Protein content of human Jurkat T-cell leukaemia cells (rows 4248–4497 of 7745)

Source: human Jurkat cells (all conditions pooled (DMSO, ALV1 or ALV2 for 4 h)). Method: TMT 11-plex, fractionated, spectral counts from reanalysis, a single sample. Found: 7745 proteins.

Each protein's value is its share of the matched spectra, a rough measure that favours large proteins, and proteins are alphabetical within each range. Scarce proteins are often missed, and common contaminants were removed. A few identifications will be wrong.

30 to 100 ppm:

| gene | protein name |
| --- | --- |
| AAMDC | Mth938 domain-containing protein |
| ABCB7 | Iron-sulfur clusters transporter ABCB7, mitochondrial |
| ACP2 | Lysosomal acid phosphatase |
| ACSL1 | Long-chain-fatty-acid--CoA ligase 1 |
| ACYP1 | Acylphosphatase-1 |
| ADARB1 | Double-stranded RNA-specific editase 1 |
| AK6 | Adenylate kinase isoenzyme 6 |
| ANKRD12 | Ankyrin repeat domain-containing protein 12 |
| AP3M2 | AP-3 complex subunit mu-2 |
| AP3S1 | AP-3 complex subunit sigma-1 |
| AP4B1 | AP-4 complex subunit beta-1 |
| AP5Z1 | AP-5 complex subunit zeta-1 |
| ARF6 | ADP-ribosylation factor 6 |
| ARHGAP26 | Rho GTPase-activating protein 26 |
| ARL1 | ADP-ribosylation factor-like protein 1 |
| ARL2 | ADP-ribosylation factor-like protein 2 |
| ASAP2 | Arf-GAP with SH3 domain, ANK repeat and PH domain-containing protein 2 |
| ASCC2 | Activating signal cointegrator 1 complex subunit 2 |
| ASXL1 | Polycomb group protein ASXL1 |
| ATP13A3 | Polyamine-transporting ATPase 13A3 |
| ATPAF1 | ATP synthase mitochondrial F1 complex assembly factor 1 |
| BACH2 | Transcription regulator protein BACH2 |
| BANF1 | Barrier-to-autointegration factor |
| BCAP29 | B-cell receptor-associated protein 29 |
| BCL10 | B-cell lymphoma/leukemia 10 |
| BECN1 | Beclin-1 |
| BIRC2 | Baculoviral IAP repeat-containing protein 2 |
| BNIP2 | BCL2/adenovirus E1B 19 kDa protein-interacting protein 2 |
| BRAF | Serine/threonine-protein kinase B-raf |
| BSDC1 | BSD domain-containing protein 1 |
| BTBD2 | BTB/POZ domain-containing protein 2 |
| CACUL1 | CDK2-associated and cullin domain-containing protein 1 |
| CARNMT1 | Carnosine N-methyltransferase |
| CBX2 | Chromobox protein homolog 2 |
| CCDC134 | Coiled-coil domain-containing protein 134 |
| CCDC174 | Coiled-coil domain-containing protein 174 |
| CCDC77 | Coiled-coil domain-containing protein 77 |
| CCS | Copper chaperone for superoxide dismutase |
| CD28 | T-cell-specific surface glycoprotein CD28 |
| CDK7 | Cyclin-dependent kinase 7 |
| CENPB | Major centromere autoantigen B |
| CEP95 | Centrosomal protein of 95 kDa |
| CHCHD4 | Mitochondrial intermembrane space import and assembly protein 40 |
| CHCHD6 | MICOS complex subunit MIC25 |
| CHID1 | Chitinase domain-containing protein 1 |
| CHP1 | Calcineurin B homologous protein 1 |
| CLCN7 | H(+)/Cl(-) exchange transporter 7 |
| CLK1 | Dual specificity protein kinase CLK1 |
| CNOT6 | CCR4-NOT transcription complex subunit 6 |
| COMMD6 | COMM domain-containing protein 6 |
| COPZ1 | Coatomer subunit zeta-1 |
| COX5A | Cytochrome c oxidase subunit 5A, mitochondrial |
| CR2 | Complement receptor type 2 |
| CROT | Peroxisomal carnitine O-octanoyltransferase |
| CRYZL1 | Quinone oxidoreductase-like protein 1 |
| CYB5R1 | NADH-cytochrome b5 reductase 1 |
| CZIB | CXXC motif containing zinc binding protein |
| DCAF6 | DDB1- and CUL4-associated factor 6 |
| DCTD | Deoxycytidylate deaminase |
| DDX60L | Probable ATP-dependent RNA helicase DDX60-like |
| DNAJB14 | DnaJ homolog subfamily B member 14 |
| DNAJC17 | DnaJ homolog subfamily C member 17 |
| DNM1 | Dynamin-1 |
| DOCK9 | Dedicator of cytokinesis protein 9 |
| DPH2 | 2-(3-amino-3-carboxypropyl)histidine synthase subunit 2 |
| DTX1 | E3 ubiquitin-protein ligase DTX1 |
| EAPP | E2F-associated phosphoprotein |
| ECE1 | Endothelin-converting enzyme 1 |
| EDEM1 | ER degradation-enhancing alpha-mannosidase-like protein 1 |
| EGLN1 | Egl nine homolog 1 |
| EIF1AD | Probable RNA-binding protein EIF1AD |
| EMC3 | ER membrane protein complex subunit 3 |
| EPC1 | Enhancer of polycomb homolog 1 |
| ERI3 | ERI1 exoribonuclease 3 |
| FARS2 | Phenylalanine--tRNA ligase, mitochondrial |
| FASTKD1 | FAST kinase domain-containing protein 1, mitochondrial |
| FCSK | L-fucose kinase |
| FLAD1 | FAD synthase |
| FLCN | Folliculin |
| FN3KRP | Ketosamine-3-kinase |
| GATB | Glutamyl-tRNA(Gln) amidotransferase subunit B, mitochondrial |
| GATD1 | Glutamine amidotransferase-like class 1 domain-containing protein 1 |
| GGA2 | ADP-ribosylation factor-binding protein GGA2 |
| GGNBP2 | Gametogenetin-binding protein 2 |
| GIMAP7 | GTPase IMAP family member 7 |
| GMNN | Geminin |
| GNAI3 | Guanine nucleotide-binding protein G(i) subunit alpha-3 |
| GNB2 | Guanine nucleotide-binding protein G(I)/G(S)/G(T) subunit beta-2 |
| GNPTAB | N-acetylglucosamine-1-phosphotransferase subunits alpha/beta |
| GOLPH3L | Golgi phosphoprotein 3-like |
| GTF3A | Transcription factor IIIA |
| GUSB | Beta-glucuronidase |
| HACE1 | E3 ubiquitin-protein ligase HACE1 |
| HAUS7 | HAUS augmin-like complex subunit 7 |
| HDHD2 | Haloacid dehalogenase-like hydrolase domain-containing protein 2 |
| HIKESHI | Protein Hikeshi |
| HIVEP1 | Zinc finger protein 40 |
| HIVEP2 | Transcription factor HIVEP2 |
| HMG20A | High mobility group protein 20A |
| HOMER2 | Homer protein homolog 2 |
| HPS6 | BLOC-2 complex member HPS6 |
| IFT172 | Intraflagellar transport protein 172 homolog |
| IL16 | Pro-interleukin-16 |
| JRK | Jerky protein homolog |
| KAT6B | Histone acetyltransferase KAT6B |
| KBTBD4 | Kelch repeat and BTB domain-containing protein 4 |
| KDM6B | Lysine-specific demethylase 6B |
| KHDRBS3 | KH domain-containing, RNA-binding, signal transduction-associated protein 3 |
| KIAA0586 | Protein TALPID3 |
| KIAA0930 | Uncharacterized protein KIAA0930 |
| KLHL36 | Kelch-like protein 36 |
| KYAT1 | Kynurenine--oxoglutarate transaminase 1 |
| LBR | Delta(14)-sterol reductase LBR |
| LDAH | Lipid droplet-associated hydrolase |
| LRR1 | Leucine-rich repeat protein 1 |
| LSM3 | U6 snRNA-associated Sm-like protein LSm3 |
| MAN2B2 | Epididymis-specific alpha-mannosidase |
| MAPK7 | Mitogen-activated protein kinase 7 |
| MAU2 | MAU2 chromatid cohesion factor homolog |
| MED29 | Mediator of RNA polymerase II transcription subunit 29 |
| MED8 | Mediator of RNA polymerase II transcription subunit 8 |
| MEMO1 | Protein MEMO1 |
| MICU2 | Calcium uptake protein 2, mitochondrial |
| MMAA | Methylmalonic aciduria type A protein, mitochondrial |
| MPI | Mannose-6-phosphate isomerase |
| MRPL12 | Large ribosomal subunit protein bL12m |
| MRPS23 | Small ribosomal subunit protein mS23 |
| MRPS33 | Small ribosomal subunit protein mS33 |
| MTHFR | Methylenetetrahydrofolate reductase (NADPH) |
| MTMR14 | Phosphatidylinositol-3,5-bisphosphate 3-phosphatase MTMR14 |
| NAA30 | N-alpha-acetyltransferase 30 |
| NAB2 | NGFI-A-binding protein 2 |
| NCBP2 | Nuclear cap-binding protein subunit 2 |
| NCOA2 | Nuclear receptor coactivator 2 |
| NDUFA6 | NADH dehydrogenase [ubiquinone] 1 alpha subcomplex subunit 6 |
| NDUFB9 | NADH dehydrogenase [ubiquinone] 1 beta subcomplex subunit 9 |
| NDUFS8 | NADH dehydrogenase [ubiquinone] iron-sulfur protein 8, mitochondrial |
| NOL7 | U3 small nucleolar RNA-associated protein NOL7 |
| NOP10 | H/ACA ribonucleoprotein complex subunit 3 |
| NPC2 | NPC intracellular cholesterol transporter 2 |
| NSA2 | Ribosome biogenesis protein NSA2 homolog |
| NSMCE2 | E3 SUMO-protein ligase NSE2 |
| NTAN1 | Protein N-terminal asparagine amidohydrolase |
| NUDT9 | ADP-ribose pyrophosphatase, mitochondrial |
| NUSAP1 | Nucleolar and spindle-associated protein 1 |
| ODR4 | Protein odr-4 homolog |
| PAFAH2 | Platelet-activating factor acetylhydrolase 2, cytoplasmic |
| PALB2 | Partner and localizer of BRCA2 |
| PDCD2 | Programmed cell death protein 2 |
| PDCD7 | Programmed cell death protein 7 |
| PDZD8 | PDZ domain-containing protein 8 |
| PGGHG | Protein-glucosylgalactosylhydroxylysine glucosidase |
| PGRMC2 | Membrane-associated progesterone receptor component 2 |
| PHF12 | PHD finger protein 12 |
| PHF21A | PHD finger protein 21A |
| PLBD2 | Putative phospholipase B-like 2 |
| PLCL1 | Inactive phospholipase C-like protein 1 |
| PNISR | Arginine/serine-rich protein PNISR |
| PNPO | Pyridoxine-5'-phosphate oxidase |
| POLR2I | DNA-directed RNA polymerase II subunit RPB9 |
| POM121 | Nuclear envelope pore membrane protein POM 121 |
| PPP1R2 | Protein phosphatase inhibitor 2 |
| PRCP | Lysosomal Pro-X carboxypeptidase |
| PRR3 | Proline-rich protein 3 |
| PTBP2 | Polypyrimidine tract-binding protein 2 |
| PUDP | Pseudouridine-5'-phosphatase |
| Q6ZSR9 | Uncharacterized protein FLJ45252 |
| RAD1 | Cell cycle checkpoint protein RAD1 |
| RAD51 | DNA repair protein RAD51 homolog 1 |
| RAP1GAP | Rap1 GTPase-activating protein 1 |
| RASGRP1 | RAS guanyl-releasing protein 1 |
| RBL2 | Retinoblastoma-like protein 2 |
| RBM4 | RNA-binding protein 4 |
| RBM41 | RNA-binding protein 41 |
| RBM42 | RNA-binding protein 42 |
| RCOR2 | REST corepressor 2 |
| RERE | Arginine-glutamic acid dipeptide repeats protein |
| REXO1 | RNA exonuclease 1 homolog |
| RGS10 | Regulator of G-protein signaling 10 |
| RGS3 | Regulator of G-protein signaling 3 |
| RIPOR2 | Rho family-interacting cell polarization regulator 2 |
| RNF10 | E3 ubiquitin-protein ligase RNF10 |
| RNF138 | E3 ubiquitin-protein ligase RNF138 |
| RNF14 | E3 ubiquitin-protein ligase RNF14 |
| RPF1 | Ribosome production factor 1 |
| RPGR | X-linked retinitis pigmentosa GTPase regulator |
| RPS23 | Small ribosomal subunit protein uS12 |
| RPS4Y1 | Small ribosomal subunit protein eS4, Y isoform 1 |
| RRAS2 | Ras-related protein R-Ras2 |
| RYBP | RING1 and YY1-binding protein |
| SAMD4B | Protein Smaug homolog 2 |
| SCMH1 | Polycomb protein SCMH1 |
| SDCBP | Syntenin-1 |
| SEC61A1 | Protein transport protein Sec61 subunit alpha isoform 1 |
| SGO1 | Shugoshin 1 |
| SH3GLB1 | Endophilin-B1 |
| SH3TC1 | SH3 domain and tetratricopeptide repeat-containing protein 1 |
| SHQ1 | Protein SHQ1 homolog |
| SHTN1 | Shootin-1 |
| SLC16A1 | Monocarboxylate transporter 1 |
| SLX9 | Ribosome biogenesis protein SLX9 homolog |
| SNRK | SNF-related serine/threonine-protein kinase |
| SNX15 | Sorting nexin-15 |
| SNX29 | Sorting nexin-29 |
| SOD2 | Superoxide dismutase [Mn], mitochondrial |
| SPC24 | Kinetochore protein Spc24 |
| STIM2 | Stromal interaction molecule 2 |
| STX6 | Syntaxin-6 |
| STX7 | Syntaxin-7 |
| SUMO3 | Small ubiquitin-related modifier 3 |
| SYTL1 | Synaptotagmin-like protein 1 |
| TAF3 | Transcription initiation factor TFIID subunit 3 |
| TAF8 | Transcription initiation factor TFIID subunit 8 |
| TAF9 | Transcription initiation factor TFIID subunit 9 |
| TAP2 | Antigen peptide transporter 2 |
| TBC1D17 | TBC1 domain family member 17 |
| TEX264 | Testis-expressed protein 264 |
| TFB2M | Dimethyladenosine transferase 2, mitochondrial |
| TFDP1 | Transcription factor Dp-1 |
| TM9SF1 | Transmembrane 9 superfamily member 1 |
| TMED7 | Transmembrane emp24 domain-containing protein 7 |
| TMEM87A | Transmembrane protein 87A |
| TOMM5 | Mitochondrial import receptor subunit TOM5 homolog |
| TPRKB | EKC/KEOPS complex subunit TPRKB |
| TRERF1 | Transcriptional-regulating factor 1 |
| TRIM11 | E3 ubiquitin-protein ligase TRIM11 |
| TRIM14 | Tripartite motif-containing protein 14 |
| TROAP | Tastin |
| TTC17 | Tetratricopeptide repeat protein 17 |
| UBA7 | Ubiquitin-like modifier-activating enzyme 7 |
| UBE2G2 | Ubiquitin-conjugating enzyme E2 G2 |
| UBXN6 | UBX domain-containing protein 6 |
| ULK1 | Serine/threonine-protein kinase ULK1 |
| USP28 | Ubiquitin carboxyl-terminal hydrolase 28 |
| UTP11 | Probable U3 small nucleolar RNA-associated protein 11 |
| VAMP2 | Vesicle-associated membrane protein 2 |
| VEZT | Vezatin |
| WASHC3 | WASH complex subunit 3 |
| WDR24 | GATOR2 complex protein WDR24 |
| WDR59 | GATOR2 complex protein WDR59 |
| WDR89 | WD repeat-containing protein 89 |
| XPA | DNA repair protein complementing XP-A cells |
| XPC | DNA repair protein complementing XP-C cells |
| YTHDC1 | YTH domain-containing protein 1 |
| ZBTB1 | Zinc finger and BTB domain-containing protein 1 |
| ZC3H6 | Zinc finger CCCH domain-containing protein 6 |
| ZCCHC7 | Zinc finger CCHC domain-containing protein 7 |
| ZNF330 | Zinc finger protein 330 |
| ZNF518A | Zinc finger protein 518A |
| ZNF687 | Zinc finger protein 687 |